Title: Snap47 (Synaptosomal-associated protein 47) in Mus musculus [Q8R570]

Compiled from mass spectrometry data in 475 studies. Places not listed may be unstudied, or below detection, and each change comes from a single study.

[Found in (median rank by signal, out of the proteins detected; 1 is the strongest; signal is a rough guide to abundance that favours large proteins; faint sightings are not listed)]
- dentate gyrus [#330 of 4700 (1 study)]
- hippocampal CA pyramidal cell layer [#340 of 3800 (1 study)]
- thalamus [#660 of 5200 (2 studies, 640 to 690)]
- cultured hippocampal neurons [#630 of 4400 (1 study)]
- dentate gyrus granule cell layer [#580 of 3700 (1 study)]
- hippocampal neurons [#840 of 7300 (2 studies, 520 to 1200)]
- prefrontal cortex [#760 of 5600 (4 studies, 480 to 1000)]
- midbrain [#730 of 5100 (1 study)]
- cortical neurons (Mus musculus with West Nile virus) [#790 of 4800 (1 study)]
- ventral tegmental area [#660 of 3200 (1 study)]
- hypothalamus [#760 of 3900 (9 studies, middle half 530 to 960)]
- brainstem [#890 of 5000 (2 studies, 770 to 1000)]
- brain [#890 of 4700 (44 studies, middle half 720 to 1100)]
- corpus callosum [#950 of 5100 (2 studies, 720 to 1200)]
- embryonic cerebral cortex [#1100 of 6200 (2 studies, 670 to 1400)]
- frontal cortex [#880 of 4200 (1 study)]
- hippocampus [#900 of 4200 (43 studies, middle half 770 to 1000)]
- medial forebrain bundle [#550 of 1500 (1 study)]
- primary neurons [#1400 of 9200 (1 study)]
- striatum [#1000 of 5100 (7 studies, 620 to 1600)]
- cerebral cortex [#990 of 4500 (15 studies, middle half 890 to 1100)]
- cortical neurons [#1100 of 5200 (8 studies, middle half 1100 to 1200)]
- podocytes [#1300 of 7400 (1 study)]
- embryo head [#1400 of 7400 (1 study)]
- forebrain excitatory neurons [#1100 of 4700 (1 study)]
- ventral mesencephalon [#640 of 1500 (1 study)]
- mixed forebrain culture [#990 of 3300 (1 study)]
- MIN6 cells [#1600 of 8300 (1 study)]
- cortico-hippocampal neurons [#1100 of 3800 (1 study)]
- nucleus accumbens [#740 of 1700 (4 studies, 640 to 1000)]
- spinal cord [#1100 of 3300 (5 studies, 710 to 1300)]
- lens fiber cells [#970 of 2300 (1 study)]
- neural retina [#1600 of 6200 (2 studies, 1500 to 1700)]
- caudate putamen [#790 of 1500 (1 study)]
- olfactory bulb [#1200 of 3200 (2 studies, 900 to 1500)]
- CGR8 cells [#1600 of 6000 (1 study)]
- motor cortex [#960 of 2100 (1 study)]
- neocortex [#1500 of 5100 (1 study)]
- iKras PDAC cells [#1500 of 5100 (1 study)]
- cortex [#1200 of 3400 (4 studies, 710 to 1600)]
- C2C12 myotubes [#1600 of 5400 (2 studies, 960 to 2200)]
- dorsal root ganglion [#2000 of 7900 (3 studies, 2000 to 2500)]
- hepatocytes [#2000 of 7600 (3 studies, 1600 to 3600)]
- lung fibroblasts [#1900 of 7100 (1 study)]
- pancreatic islets [#1900 of 7200 (4 studies, 1800 to 3000)]
- medial prefrontal cortex [#1100 of 2400 (1 study)]
- lens [#1300 of 3100 (2 studies, 1200 to 1400)]
- bEnd.3 cells [#1700 of 5300 (2 studies, 1500 to 2000)]
- B16 cells [#1800 of 5600 (1 study)]
- nucleus pulposus [#1600 of 4300 (1 study)]
- cerebellum [#1500 of 3500 (10 studies, middle half 1400 to 1600)]
- suprachiasmatic nucleus [#980 of 1500 (1 study)]
- neural stem cells [#2000 of 6200 (2 studies, 1800 to 2200)]
- visceral adipose tissue [#2400 of 8700 (1 study)]
- NCU10K cells [#1600 of 3600 (1 study)]
- astrocytes [#2300 of 6800 (2 studies, 1900 to 2700)]
- ML-1 cells [#2300 of 7000 (1 study)]
- Purkinje cells [#1400 of 2600 (1 study)]
- pancreatic cancer organoids [#2000 of 5100 (1 study)]
- activated CD4+ T cells [#1900 of 4600 (2 studies, 1600 to 2200)]
- subcutaneous adipose tissue [#2600 of 8700 (1 study)]
- fibroblasts [#2300 of 6400 (2 studies, 1800 to 2700)]
- tenocytes [#2200 of 6200 (1 study)]
- B16-F10 cells [#2400 of 7400 (1 study)]
- hippocampal slice culture [#1200 of 1800 (1 study)]
- embryonic fibroblasts [#2300 of 6400 (21 studies, middle half 1800 to 2700)]
- TtT/GF cells [#1300 of 2000 (1 study)]
- forebrain [#2000 of 4700 (2 studies, 1100 to 2900)]
- retina [#2000 of 4500 (9 studies, middle half 1400 to 2000)]
- liver [#2200 of 5300 (63 studies, middle half 1800 to 2600)]
- glomeruli [#3100 of 9700 (1 study)]
- full-grown oocytes [#1900 of 3800 (2 studies, 1700 to 2200)]
- cortical astrocytes [#2500 of 6500 (1 study)]
- hippocampal graft (Homo sapiens with Mus musculus) [#2800 of 7600 (1 study)]
- circle of Willis [#2000 of 4000 (1 study)]
- calvarial osteoblasts [#2200 of 4800 (1 study)]
- posterior presomitic mesoderm [#2800 of 7400 (1 study)]
- anterior presomitic mesoderm [#2800 of 7500 (1 study)]
- somites [#2800 of 7500 (1 study)]
- AML12 cells [#2100 of 4100 (3 studies, 900 to 2100)]
- E0771 cells [#2600 of 6000 (1 study)]
- C2C12 cells [#2600 of 6100 (2 studies, 2300 to 2900)]
- sciatic nerve [#2700 of 6700 (4 studies, 1700 to 3400)]
- mast cells [#2700 of 6600 (1 study)]
- MPC3 cells [#1700 of 2500 (1 study)]
- B cells [#3000 of 7500 (1 study)]
- heart [#2400 of 4800 (11 studies, middle half 1800 to 3000)]
- skin fibroblasts [#2500 of 5400 (1 study)]
- spinal cord neural stem cells [#2600 of 5400 (1 study)]
- oocytes [#2100 of 3600 (2 studies, 2000 to 2200)]
- immortalized macrophages [#2500 of 4900 (1 study)]
- NIH-3T3 cells [#2900 of 6200 (4 studies, 1800 to 3600)]
- Hoxb8-derived macrophages [#2600 of 5100 (2 studies, 1900 to 3300)]
- ovary [#3200 of 7900 (1 study)]
- MEF cells [#2600 of 5100 (1 study)]
- pancreas [#3100 of 7400 (2 studies, 3100 to 3200)]
- Th2 cells [#3100 of 7200 (2 studies, 2300 to 3900)]
- heart left ventricle [#2500 of 4600 (2 studies, 2200 to 2800)]
- hepatoma cells [#3400 of 8600 (1 study)]
- BV-2 cells [#3100 of 7100 (2 studies, 2600 to 3600)]
- primary myoblasts [#2800 of 6000 (1 study)]
- head [#2800 of 5800 (1 study)]
- kidney [#2800 of 5900 (17 studies, middle half 2600 to 3300)]
- Ba/F3 cells [#2800 of 5300 (2 studies, 2600 to 3000)]
- reprogrammed hepatocytes [#2300 of 3800 (1 study)]
- Neuro-2a cells [#3200 of 7200 (2 studies, 2200 to 4300)]
- LM3 cells [#2900 of 5800 (1 study)]
- granulosa cells [#2200 of 3200 (1 study)]
- pericytes [#2700 of 5000 (1 study)]
- retinal progenitor cells [#2600 of 4700 (1 study)]
- embryonic stem cells [#2800 of 5300 (18 studies, middle half 2400 to 3200)]
- MH22a cells [#3100 of 6300 (1 study)]
- neural progenitor cells [#2600 of 4600 (2 studies, 1300 to 4000)]
- NSC-34 cells [#3100 of 6300 (1 study)]
- brain endothelial cells [#2700 of 4900 (4 studies, 2100 to 3100)]
- lung adenocarcinoma cells [#2900 of 5500 (1 study)]
- small cell lung cancer cells [#3000 of 5700 (1 study)]
- right atrium [#3000 of 5500 (2 studies, 2700 to 3300)]
- colon epithelial cells [#3200 of 6200 (2 studies, 2100 to 4300)]
- CD8+ T cells [#3500 of 7400 (6 studies, 3300 to 4700)]
- mIMCD-3 cells [#2900 of 5100 (2 studies, 2600 to 3200)]
- soleus muscle [#2900 of 5000 (2 studies, 2600 to 3100)]
- stomach [#3600 of 7700 (3 studies, 3500 to 4100)]
- epididymal white adipose tissue [#3200 of 6200 (3 studies, 2900 to 4400)]
- left atrium [#3000 of 5300 (2 studies, 2900 to 3100)]
- right ventricle [#2900 of 5000 (2 studies, 2600 to 3200)]
- naive CD4+ T cells [#2800 of 4500 (1 study)]
- muscle stem cells [#3400 of 6900 (1 study)]
- embryo [#3100 of 5400 (2 studies, 3000 to 3200)]
- cortical cultures [#2700 of 4200 (1 study)]
- cardiac outflow tract [#3300 of 6200 (1 study)]
- brown adipose tissue [#3300 of 6100 (3 studies, 2300 to 4200)]
- left ventricle [#3000 of 4900 (4 studies, 2600 to 3200)]
- mini-oocytes [#3400 of 6000 (1 study)]
- Pfa1 cells [#2800 of 4100 (1 study)]
- γδT17 cells [#3400 of 6100 (1 study)]
- kidney tubules [#3500 of 6100 (2 studies, 3300 to 3700)]
- lung [#3600 of 6600 (11 studies, middle half 3400 to 4400)]
- N9 microglia [#3600 of 6300 (1 study)]
- blastocyst [#2900 of 4200 (1 study)]
- cancer-associated fibroblasts [#3400 of 5500 (1 study)]
- gonadal white adipocytes [#4000 of 7600 (1 study)]
- immortalized bone marrow-derived macrophages [#3600 of 6300 (1 study)]
- gonadal adipose tissue [#3700 of 6400 (1 study)]
- gastruloids [#3300 of 5000 (1 study)]
- diaphragm [#3600 of 6100 (1 study)]
- cultured microglia [#4000 of 7000 (1 study)]
- proximal colon [#3700 of 5900 (1 study)]
- Hepa 1-6 cells [#4200 of 7800 (1 study)]
- pancreatic epithelial cells [#3500 of 5400 (1 study)]
- distal colon [#3700 of 6000 (1 study)]
- skeletal muscle [#4200 of 7500 (2 studies, 4100 to 4300)]
- large intestine [#4200 of 7300 (1 study)]
- spermatogonia [#4200 of 7300 (1 study)]
- cytotoxic T cells [#4000 of 6800 (3 studies, 3900 to 4500)]
- IMG microglial cells [#4300 of 7700 (2 studies, 3600 to 5100)]
- ileum [#3900 of 6100 (1 study)]
- adipose tissue [#4000 of 6500 (1 study)]
- colon [#5000 of 9400 (2 studies, 3800 to 6100)]
- testis [#4900 of 8900 (2 studies, 3900 to 5900)]
- bone marrow-derived macrophages [#4100 of 6300 (5 studies, 2500 to 4300)]
- MutuDC cells [#4200 of 6400 (1 study)]
- spinal cord stem cell cultures [#4600 of 7700 (1 study)]
- CD4+ T cells [#4600 of 7500 (2 studies, 4100 to 5000)]
- activated B cells [#4700 of 7800 (2 studies, 4600 to 4800)]
- spermatocytes [#4500 of 7000 (1 study)]
- T cells [#4700 of 7400 (1 study)]
- hematopoietic progenitor cells [#4400 of 6600 (1 study)]
- thoracic aorta [#4900 of 7900 (1 study)]
- thymus [#5000 of 8000 (1 study)]
- microglia [#5200 of 8500 (2 studies, 4700 to 5600)]
- subcutaneous white adipose tissue [#4800 of 7100 (2 studies, 4100 to 5500)]
- blood progenitor cells [#5500 of 8300 (1 study)]
- spleen [#5800 of 8800 (2 studies, 5300 to 6300)]
- spinal cord macrophages [#5800 of 8400 (1 study)]
- kidney glomerulus [#6000 of 8800 (1 study)]

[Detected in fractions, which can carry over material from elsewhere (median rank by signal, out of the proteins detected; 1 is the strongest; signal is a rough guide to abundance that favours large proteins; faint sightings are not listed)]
- hippocampus, synaptic membranes [#300 of 2900 (1 study)]
- prefrontal cortex, synaptic membranes [#310 of 3100 (1 study)]
- cerebral cortex, cytosol [#640 of 8200 (1 study)]
- hippocampus, cytosol [#620 of 7800 (1 study)]
- cerebral cortex, synaptosomes [#680 of 6400 (2 studies, 570 to 790)]
- striatum, synaptic membranes [#500 of 3000 (1 study)]
- brain, pericentric heterochromatin [#530 of 2800 (1 study)]
- cortical neuron neurites, neurites [#730 of 4500 (1 study)]
- cerebral cortex, synaptoneurosomes [#1000 of 8600 (1 study)]
- brain, synaptic vesicles [#630 of 3100 (1 study)]
- spinal cord, insoluble fraction [#710 of 3800 (1 study)]
- cortical neuron soma, soma [#890 of 5800 (1 study)]
- hippocampus, autophagic vesicles [#540 of 1800 (1 study)]
- hippocampus, synaptosomes [#700 of 3100 (5 studies, 580 to 840)]
- brain, nucleus [#710 of 3100 (1 study)]
- brain, membranes [#810 of 3900 (3 studies, 660 to 980)]
- brain, extracellular vesicles [#840 of 3700 (1 study)]
- frontal cortex, synaptosomes [#760 of 3000 (1 study)]
- synaptosomes [#780 of 3000 (1 study)]
- cerebellum, synaptic membranes [#810 of 3000 (1 study)]
- brain, mitochondria [#870 of 3100 (1 study)]
- striatum, synaptosomes [#1400 of 7800 (1 study)]
- inferior colliculus, synaptosome-enriched P2 fraction [#1200 of 4700 (1 study)]
- brain and spinal cord, myelin [#1200 of 4400 (1 study)]
- brain, synaptoneurosomes [#1200 of 4300 (1 study)]

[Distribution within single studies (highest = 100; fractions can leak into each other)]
- brain 100, liver 32, kidney 23
- brain pericentric heterochromatin 100, brain nucleus 52, liver nucleus 5, liver pericentric heterochromatin 4
- BV-2 cells 100, cultured microglia 72, microglia 23
- brain 100, liver 45, kidney 34
- brain 100, liver 30, kidney 21, lung 15, down to spleen 7
- dorsal spinal cord 100, dorsal root ganglion 34, sciatic nerve 22, paw skin 3
- fractions of neural stem cells: whole 100, cytosol 65, nucleus 22

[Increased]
- primary B cells from mouse lymph nodes, activated in culture | LPS + IL-4 stimulation vs naive | 3.9x (n=3)
- primary B cells from mouse lymph nodes | activated vs naive | 2.1x (n=3)
- B cells purified from lymph nodes of adult C57BL/6 mice | anti-CD40 + IL-4 (40 h) vs naive | 3.6x (n=3)
- B cells purified from lymph nodes of adult C57BL/6 mice | anti-IgM (40 h) vs naive | 2.2x (n=3)
- B cells purified from lymph nodes of adult C57BL/6 mice | anti-IgM + anti-CD40 (40 h) vs naive | 3.1x (n=3)
- B cells purified from lymph nodes of adult C57BL/6 mice | anti-IgM + anti-CD40 + IL-4 (40 h) vs naive | 4.1x (n=3)
- B cells purified from lymph nodes of adult C57BL/6 mice | anti-IgM + IL-4 (40 h) vs naive | 3.9x (n=3)
- cytoplasmic fraction of bone marrow cells from INR leukemic mice co-cultured with bone marrow endothelial cells | Compound 27 Elovl1 inhibitor (5 days) vs vehicle | 1.9x (n=3)
- mouse embryonic stem cells (E14TG2a) differentiated towards epiblast-like cells | 24 h of epiblast-like cell induction vs untreated | 6.4x (n=4)
- mouse embryonic stem cells (E14TG2a) differentiated towards epiblast-like cells | 48 h of epiblast-like cell induction vs untreated | 4.1x (n=4)
- mouse embryonic stem cells (E14TG2a) differentiated towards epiblast-like cells | 72 h of epiblast-like cell induction vs untreated | 5.4x (n=4)
- mouse E14Tg2a embryonic stem cells | serum/LIF steady state vs 2iL ground state | 2.8x (n=3)
- mouse E14Tg2a embryonic stem cells | epiblast-like stem cells (72 h) vs 2iL ground state | 2.4x (n=3)
- mouse E14Tg2a embryonic stem cells | 2iL to serum/LIF for 1 day vs 2iL | 2.7x (n=3)
- mouse E14Tg2a embryonic stem cells | 2iL to serum/LIF for 3 days vs 2iL | 2.2x (n=3)
- mouse E14Tg2a embryonic stem cells | 2iL to serum/LIF for 7 days vs 2iL | 2.9x (n=3)
- female 1.8 XX mouse embryonic stem cells | XO vs XX wild type | 1.7x (n=6)
- epiblast-like cells differentiated for 48 h from mouse J1 embryonic stem cells vs naive mouse J1 embryonic stem cells cultured in 2i/LIF | epiblast-like cells (48 h differentiation) vs naive embryonic stem cells, both wild type | 2.8x (n=3)
- mouse embryonic stem cell-derived gastruloids | 48 h vs 0 h | 1.7x (n=3)
- mouse embryonic stem cell-derived gastruloids | 120 h vs 0 h | 1.8x (n=3)
- mouse kidney medullary (KM) cells | ethanol vs untreated, in wild-type cells | 3x (n=3)
- mouse kidney medullary (KM) cells | ethanol vs untreated, in Bbs4 knockout cells | 2.5x (n=3)
- liver of mice | HPRT1 DsiRNA lipid nanoparticles vs no lipid nanoparticles, wild type | 1.9x (n=3)
- liver of mice | HPRT1 DsiRNA lipid nanoparticles vs no lipid nanoparticles, LDLR knockout | 1.5x (n=3)
- liver of adult male C57BL/6J mice | high-fat diet vs normal chow diet | 1.6x (n=2)
- quiescent primary lung fibroblasts from mice, grown to confluence in culture | 450 mOsm/l medium vs 350 mOsm/l control, both at 37 °C | 1.3x (n=2)
- cultured primary mouse mast cells | IL-4 vs untreated | 1.6x (n=4)
- cultured primary mouse mast cells | IgE and IL-4 vs untreated | 1.7x (n=4)
- cultured primary mouse mast cells | IL-4 and IL-33 vs untreated | 1.8x (n=4)
- cultured primary mouse mast cells | IgE, IL-4 and IL-33 vs untreated | 2.1x (n=4)
- mouse MH22a hepatoma cells | tirapazamine-resistant subline (kept in 5 µM tirapazamine) vs parental line | 1.3x (n=3)
- neocortex lysate of CD-1 mice | P0 vs E17 | 1.5x (n=3)
- oocytes isolated from mouse ovaries | postnatal day 15 vs day 10 | 1.9x (n=6)
- pancreatic islets of female mice | beta-cell Vps41 knockout vs floxed control | 2.4x (n=3)
- sorted male germ cells from mouse testis | round spermatids vs late diplotene spermatocytes | 3.2x (n=3)
- tibialis anterior skeletal muscle of adult mice | p300/CBP double knockout (day 5) vs wild type | 1.5x (n=3)
- sorted male germ cells from mouse testis | early pachytene vs zygotene spermatocytes | 2.1x (n=3)

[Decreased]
- mouse Ba/F3 cells expressing FLT3-ITD with the insertion in the juxtamembrane domain | quizartinib (24 h) vs untreated | 1.7x (n=4)
- mouse Ba/F3 cells expressing FLT3-ITD with the insertion in the tyrosine kinase domain | quizartinib (24 h) vs untreated | 1.7x (n=4)
- subcellular fractions of mouse Ba/F3 cells expressing FLT3-ITD in the juxtamembrane domain | midostaurin (100 nM, 24 h) vs untreated | 2.2x (n=3)
- blastocysts from C57BL/6J female x PWK/PhJ male mice, cultured in vitro from 8-cell embryos vs full-grown oocytes of C57BL/6J female mice | blastocyst vs full-grown oocyte | 3.3x (n=2)
- C2C12 mouse myotubes | sorafenib vs DMSO | 1.8x (n=3)
- EpCAM+ colonic epithelial cells sorted from distal colon of C57BL/6 mice | wild-type C. rodentium-attached cells (6 dpi) vs uninfected | 1.4x (n=3)
- EpCAM+ colonic epithelial cells sorted from distal colon of C57BL/6 mice | CRM12 C. rodentium-attached cells (6 dpi) vs uninfected | 1.3x (n=3)
- cultured mouse cells with mutant ZNG1 vs cultured mouse cells with wild-type ZNG1 | ZNG1 mutant vs wild type, both with Beng50 | 1.9x (n=4)
- 46C mouse embryonic stem cells | 2i + LIF medium vs serum + LIF medium | 2x (n=2)
- kidney of adult male C57BL/6 mice | sepsis-associated acute kidney injury vs sepsis without kidney injury, both 24 h after LPS | 1.7x (n=6)
- liver of male C57BL/6 mice | CCl4 vs olive oil control | 1.4x (n=3)
- liver of mice | liver-specific Lonp1 knockout vs wild type | 3.1x (n=3)
- allograft tumors of mouse melanoma cells grown in C57BL/6 mice | Ndufs4 knockout vs non-targeting control | 1.4x (n=4)
- oocyte-like cells (mini-oocytes) induced in culture from mouse embryonic stem cells vs fully grown oocytes collected from ovaries of mice | 4F mini-oocytes (day 21) vs in vivo fully grown oocytes | 2x (n=3)
- oocyte-like cells (mini-oocytes) induced in culture from mouse embryonic stem cells vs fully grown oocytes collected from ovaries of mice | 8F mini-oocytes (day 21) vs in vivo fully grown oocytes | 1.7x (n=3)
- sorted male germ cells from mouse testis | early diplotene vs late pachytene spermatocytes | 2.5x (n=3)

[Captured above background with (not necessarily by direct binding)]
- streptavidin pull-downs of biotinylated proteins from isolated cortical blood vessels of adult mice with astrocyte-specific AAV expression | astrocyte TurboID endfoot pull-down vs tdTomato control pull-down, both PBS-injected | quantified only in TurboID PBS (n=3)
- streptavidin pull-downs of biotinylated proteins from isolated cortical blood vessels of adult mice with astrocyte-specific AAV expression | astrocyte TurboID endfoot pull-down vs tdTomato control pull-down, both LPS-injected | quantified only in TurboID LPS (n=3)
- cerebral cortex of E18.5 mouse embryos | anti-Menin pull-down vs control IgG pull-down | 58x (n=2)
- streptavidin pull-downs of biotinylated proteins from cultured mouse embryonic cortical neurons | Myc-BirA*-TRIM9 deltaRING pull-down vs Myc-BirA* alone | 2.6x (n=2)
- streptavidin pull-downs of biotinylated proteins from cultured mouse embryonic cortical neurons | Myc-BirA*-TRIM67 deltaRING pull-down vs Myc-BirA* alone | 3.1x (n=2)
- streptavidin pull-downs from L3-L5 dorsal root ganglia of adult mice fed biotin water | Advillin-Cre TurboID vs Cre-negative control, both given biotin water | 5.2x (n=8)
- anti-FLAG pull-downs from Atg7 knockout mouse embryonic fibroblasts | ATG7(2) pull-down vs empty vector pull-down | 7.5x (n=3)
- Cplx4 peptide affinity purifications from detergent extracts of adult mouse retina | wild-type Cplx4 peptide pull-down vs SNARE-binding-deficient mutant Cplx4 peptide pull-down | 7.3x (n=6, technical repeats)
- streptavidin pull-downs from somatosensory cortex of Tlx3-Cre mice (layer 5 IT neurons) | PSD-targeted TurboID vs no TurboID | 3.5x (n=2)
- streptavidin pull-downs from somatosensory cortex of Sim1-Cre mice (layer 5 PT neurons) | PSD-targeted TurboID vs no TurboID | 2.5x (n=2)
- streptavidin pull-downs from ventral midbrain of adult mice with APEX2 expressed in dopaminergic neurons | APEX2 labeling vs APEX2-negative control | quantified only in VM APEX2 (n=4)

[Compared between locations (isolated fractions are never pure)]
- extracellular vesicles from mouse 4T1 breast cancer cells | MoVes vs small EVs | 2.1x lower (n=3)
- Mus musculus | brain capillary fraction vs whole brain lysate | 2.3x lower (n=4)
- Mus musculus | isolated brain endothelial cells vs full brain tissue | 5.5x lower (n=4)
- Mus musculus synaptic membranes | cerebellum vs hippocampus, males | 2.7x lower (n=4)
- Mus musculus | dentate gyrus granule cells vs CA pyramidal cells | 1.6x lower (n=2)
- Mus musculus | dorsal spinal cord vs dorsal root ganglia | 2.9x higher (n=6)
- Mus musculus | kidney vs brain | 4.3x lower (n=2)
- Mus musculus | kidney vs brain | 3x lower (n=2)
- Mus musculus nuclear extract | kidney vs liver, ZT7 | 1.5x lower (n=3)
- Mus musculus | liver vs brain | 3.1x lower (n=2)
- Mus musculus | liver vs brain | 2.2x lower (n=2)
- Mus musculus nuclear extract | lung vs liver, ZT7 | 2x lower (n=3)
- Mus musculus nuclear extract | lung vs liver, ZT10 | 2.4x lower (n=3)
- mouse neural stem cells | nucleus vs whole cell input | 4x lower (n=4)
- mouse neural stem cells | nucleus vs cytosol | 2.9x lower (n=4)